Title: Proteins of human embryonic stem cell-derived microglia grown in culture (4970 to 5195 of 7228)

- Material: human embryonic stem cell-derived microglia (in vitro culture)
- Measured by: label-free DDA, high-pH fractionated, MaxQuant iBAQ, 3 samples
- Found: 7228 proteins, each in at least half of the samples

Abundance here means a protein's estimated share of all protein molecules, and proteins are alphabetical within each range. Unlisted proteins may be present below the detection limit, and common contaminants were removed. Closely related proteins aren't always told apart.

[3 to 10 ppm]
- AFG2B, ATPase family gene 2 protein homolog B
- AGO2, Protein argonaute-2
- AGPAT1, 1-acyl-sn-glycerol-3-phosphate acyltransferase alpha
- AHCTF1, Protein ELYS
- AHR, Aryl hydrocarbon receptor
- AK4, Adenylate kinase 4, mitochondrial
- AK6, Adenylate kinase isoenzyme 6
- ALG12, Dol-P-Man:Man(7)GlcNAc(2)-PP-Dol alpha-1,6-mannosyltransferase
- ANAPC5, Anaphase-promoting complex subunit 5
- ANKH, Mineralization regulator ANKH
- ANKS1A, Ankyrin repeat and SAM domain-containing protein 1A
- AP3M2, AP-3 complex subunit mu-2
- APP, Amyloid-beta precursor protein
- ARB2A, Cotranscriptional regulator ARB2A
- ARID1A, AT-rich interactive domain-containing protein 1A
- ATG101, Autophagy-related protein 101
- ATG4A, Cysteine protease ATG4A
- ATP11C, Phospholipid-transporting ATPase IG
- ATRX, Transcriptional regulator ATRX
- B3GALT6, Beta-1,3-galactosyltransferase 6
- BCL7C, B-cell CLL/lymphoma 7 protein family member C
- BRAT1, Integrator complex assembly factor BRAT1
- C17orf75, Protein Njmu-R1
- C1orf174, UPF0688 protein C1orf174
- C1orf52, UPF0690 protein C1orf52
- C2CD2L, Phospholipid transfer protein C2CD2L
- C3orf38, Uncharacterized protein C3orf38
- C9orf72, Guanine nucleotide exchange factor C9orf72
- CADM1, Cell adhesion molecule 1
- CAMSAP1, Calmodulin-regulated spectrin-associated protein 1
- CARMIL1, F-actin-uncapping protein LRRC16A
- CCDC91, Coiled-coil domain-containing protein 91
- CCNY, Cyclin-Y
- CD86, T-lymphocyte activation antigen CD86
- CDC26, Anaphase-promoting complex subunit CDC26
- CDKN1A, Cyclin-dependent kinase inhibitor 1
- CFB, Complement factor B
- CHD1L, Chromodomain-helicase-DNA-binding protein 1-like
- CHEK2, Serine/threonine-protein kinase Chk2
- CLASP1, CLIP-associating protein 1
- CLCN5, H(+)/Cl(-) exchange transporter 5
- CLEC16A, Protein CLEC16A
- CMC4, Cx9C motif-containing protein 4
- CNOT2, CCR4-NOT transcription complex subunit 2
- CNOT6L, CCR4-NOT transcription complex subunit 6-like
- COA5, Cytochrome c oxidase assembly factor 5
- COL1A1, Collagen alpha-1(I) chain
- COQ2, 4-hydroxybenzoate polyprenyltransferase, mitochondrial
- COQ7, NADPH-dependent 3-demethoxyubiquinone 3-hydroxylase, mitochondrial
- CPEB4, Cytoplasmic polyadenylation element-binding protein 4
- CRBN, Protein cereblon
- CRELD1, Protein disulfide isomerase CRELD1
- CRLS1, Cardiolipin synthase (CMP-forming)
- CRNKL1, Crooked neck-like protein 1
- CTDNEP1, CTD nuclear envelope phosphatase 1
- CTR9, RNA polymerase-associated protein CTR9 homolog
- CUTC, Copper homeostasis protein cutC homolog
- DCAF13, DDB1- and CUL4-associated factor 13
- DEF8, Differentially expressed in FDCP 8 homolog
- DHX32, Putative pre-mRNA-splicing factor ATP-dependent RNA helicase DHX32
- DKK2, Dickkopf-related protein 2
- DMAP1, DNA methyltransferase 1-associated protein 1
- DNAJB14, DnaJ homolog subfamily B member 14
- DNASE1L1, Deoxyribonuclease-1-like 1
- DOCK5, Dedicator of cytokinesis protein 5
- DPH6, Diphthine--ammonia ligase
- DYM, Dymeclin
- ECSIT, Evolutionarily conserved signaling intermediate in Toll pathway, mitochondrial
- EEF1AKMT1, EEF1A lysine methyltransferase 1
- ERCC4, DNA repair endonuclease XPF
- ERI3, ERI1 exoribonuclease 3
- EXOSC9, Exosome complex component RRP45
- EYA3, Protein phosphatase EYA3
- FADS1, Acyl-CoA (8-3)-desaturase
- FAM8A1, Protein FAM8A1
- FASTKD1, FAST kinase domain-containing protein 1, mitochondrial
- FCHSD1, F-BAR and double SH3 domains protein 1
- FGFR1OP2, FGFR1 oncogene partner 2
- FGGY, FGGY carbohydrate kinase domain-containing protein
- FHL1, Four and a half LIM domains protein 1
- FITM2, Acyl-coenzyme A diphosphatase FITM2
- FKBPL, FK506-binding protein-like
- FRYL, Protein furry homolog-like
- GASK1B, Golgi-associated kinase 1B
- GFM2, Ribosome-releasing factor 2, mitochondrial
- GID8, Glucose-induced degradation protein 8 homolog
- GIMAP8, GTPase IMAP family member 8
- GNG2, Guanine nucleotide-binding protein G(I)/G(S)/G(O) subunit gamma-2
- GPX7, Glutathione peroxidase 7
- GTF2H3, General transcription factor IIH subunit 3
- HACL1, 2-hydroxyacyl-CoA lyase 1
- HEATR5A, HEAT repeat-containing protein 5A
- HEXIM2, Protein HEXIM2
- HOMER1, Homer protein homolog 1
- HPSE, Heparanase
- HRAS, GTPase HRas
- IFIH1, Interferon-induced helicase C domain-containing protein 1
- IKZF1, DNA-binding protein Ikaros
- INA, Alpha-internexin
- INTS10, Integrator complex subunit 10
- IPO11, Importin-11
- ISCA1, Iron-sulfur cluster assembly 1 homolog, mitochondrial
- ISCA2, Iron-sulfur cluster assembly 2 homolog, mitochondrial
- ITSN1, Intersectin-1
- KCTD21, BTB/POZ domain-containing protein KCTD21
- KHNYN, Protein KHNYN
- LDLRAP1, Low density lipoprotein receptor adapter protein 1
- LRBA, Lipopolysaccharide-responsive and beige-like anchor protein
- LRP10, Low-density lipoprotein receptor-related protein 10
- MAEA, E3 ubiquitin-protein transferase MAEA
- MAP3K5, Mitogen-activated protein kinase kinase kinase 5
- MAPKAP1, Target of rapamycin complex 2 subunit MAPKAP1
- MBD4, Methyl-CpG-binding domain protein 4
- MCUR1, Mitochondrial calcium uniporter regulator 1
- MED27, Mediator of RNA polymerase II transcription subunit 27
- MEPCE, 7SK snRNA methylphosphate capping enzyme
- MGME1, Mitochondrial genome maintenance exonuclease 1
- MGRN1, E3 ubiquitin-protein ligase MGRN1
- MITD1, MIT domain-containing protein 1
- MRC2, C-type mannose receptor 2
- MTG1, Mitochondrial ribosome-associated GTPase 1
- MTMR10, Myotubularin-related protein 10
- NAA20, N-alpha-acetyltransferase 20
- NANP, N-acylneuraminate-9-phosphatase
- NBN, Nibrin
- NCAPD2, Condensin complex subunit 1
- NCDN, Neurochondrin
- NEFH, Neurofilament heavy polypeptide
- NME4, Nucleoside diphosphate kinase, mitochondrial
- NMRK1, Nicotinamide riboside kinase 1
- NPRL3, GATOR1 complex protein NPRL3
- NUDT15, Nucleotide triphosphate diphosphatase NUDT15
- OCIAD2, OCIA domain-containing protein 2
- OXSM, 3-oxoacyl-[acyl-carrier-protein] synthase, mitochondrial
- PDE1B, Dual specificity calcium/calmodulin-dependent 3',5'-cyclic nucleotide phosphodiesterase 1B
- PDSS2, All trans-polyprenyl-diphosphate synthase PDSS2
- PFKFB4, 6-phosphofructo-2-kinase/fructose-2,6-bisphosphatase 4
- PHACTR4, Phosphatase and actin regulator 4
- PITPNM1, Membrane-associated phosphatidylinositol transfer protein 1
- PLEK2, Pleckstrin-2
- PLEKHO1, Pleckstrin homology domain-containing family O member 1
- PNPLA2, Patatin-like phospholipase domain-containing protein 2
- POLD1, DNA polymerase delta catalytic subunit
- POLR1G, DNA-directed RNA polymerase I subunit RPA34
- PPP1R10, Serine/threonine-protein phosphatase 1 regulatory subunit 10
- PRKX/PRKY, cAMP-dependent protein kinase catalytic subunit PRKX
- PRORP, Mitochondrial ribonuclease P catalytic subunit
- PRTN3, Myeloblastin
- PTGER4, Prostaglandin E2 receptor EP4 subtype
- PUS7, Pseudouridylate synthase 7 homolog
- PVR, Poliovirus receptor
- RANBP10, Ran-binding protein 10
- RAP1GAP2, Rap1 GTPase-activating protein 2
- RB1, Retinoblastoma-associated protein
- RBCK1, RanBP-type and C3HC4-type zinc finger-containing protein 1
- RBM38/RBM24, RNA-binding protein 38
- RBMX2, RNA-binding motif protein, X-linked 2
- REEP6, Receptor expression-enhancing protein 6
- RHBDD1, Rhomboid-related protein 4
- RINT1, RAD50-interacting protein 1
- RIOK3, Serine/threonine-protein kinase RIO3
- RNASEL, 2-5A-dependent ribonuclease
- RNF185, E3 ubiquitin-protein ligase RNF185
- RPP40, Ribonuclease P protein subunit p40
- RTP4, Receptor-transporting protein 4
- SAP30BP, SAP30-binding protein
- SBF1, Myotubularin-related protein 5
- SDCCAG8, Serologically defined colon cancer antigen 8
- SELPLG, P-selectin glycoprotein ligand 1
- SENP3, Sentrin-specific protease 3
- SH3BP5L, SH3 domain-binding protein 5-like
- SIKE1, Suppressor of IKBKE 1
- SIN3A, Paired amphipathic helix protein Sin3a
- SLC11A2, Natural resistance-associated macrophage protein 2
- SLC12A2, Solute carrier family 12 member 2
- SLC25A17, Peroxisomal membrane protein PMP34
- SLC2A13, Proton myo-inositol cotransporter
- SLC38A10, Solute carrier family 38 member 10
- SLC38A9, Neutral amino acid transporter 9
- SLC41A3, Solute carrier family 41 member 3
- SLC5A3, Sodium/myo-inositol cotransporter
- SLX9, Ribosome biogenesis protein SLX9 homolog
- SMARCA4, SWI/SNF-related matrix-associated actin-dependent regulator of chromatin subfamily A member 4
- SMCR8, Guanine nucleotide exchange protein SMCR8
- SNX29, Sorting nexin-29
- SPIN1, Spindlin-1
- STARD7, StAR-related lipid transfer protein 7, mitochondrial
- STAT5B, Signal transducer and activator of transcription 5B
- STEEP1, STING ER exit protein
- SUGP2, SURP and G-patch domain-containing protein 2
- SYNRG, Synergin gamma
- TACC2, Transforming acidic coiled-coil-containing protein 2
- TAF7, Transcription initiation factor TFIID subunit 7
- TAOK1, Serine/threonine-protein kinase TAO1
- TBP, TATA-box-binding protein
- TECPR1, Tectonin beta-propeller repeat-containing protein 1
- TESC, Calcineurin B homologous protein 3
- TIMM8B, Mitochondrial import inner membrane translocase subunit Tim8 B
- TJAP1, Tight junction-associated protein 1
- TLR3, Toll-like receptor 3
- TMEM126B, Complex I assembly factor TMEM126B, mitochondrial
- TMEM184C, Transmembrane protein 184C
- TMEM201, Transmembrane protein 201
- TRAF3IP3, TRAF3-interacting JNK-activating modulator
- TRAPPC2B/TRAPPC2, Trafficking protein particle complex subunit 2B
- TRIM32, E3 ubiquitin-protein ligase TRIM32
- TRIM36, E3 ubiquitin-protein ligase TRIM36
- TRIP11, Thyroid receptor-interacting protein 11
- TRMT1L, tRNA (guanine(27)-N(2))-dimethyltransferase
- TSPAN13, Tetraspanin-13
- TXLNG, Gamma-taxilin
- UBE2J2, Ubiquitin-conjugating enzyme E2 J2
- UBP1, Upstream-binding protein 1
- UCK1, Uridine-cytidine kinase 1
- UCK2, Uridine-cytidine kinase 2
- UCKL1, Uridine-cytidine kinase-like 1
- USE1, Vesicle transport protein USE1
- USF2, Upstream stimulatory factor 2
- UTP4, U3 small nucleolar RNA-associated protein 4 homolog
- WDR20, WD repeat-containing protein 20
- WDR33, pre-mRNA 3' end processing protein WDR33
- WDR45, WD repeat domain phosphoinositide-interacting protein 4
- YIPF6, Protein YIPF6
- YTHDC2, 3'-5' RNA helicase YTHDC2
- ZGPAT, Zinc finger CCCH-type with G patch domain-containing protein
- ZNF385A, Zinc finger protein 385A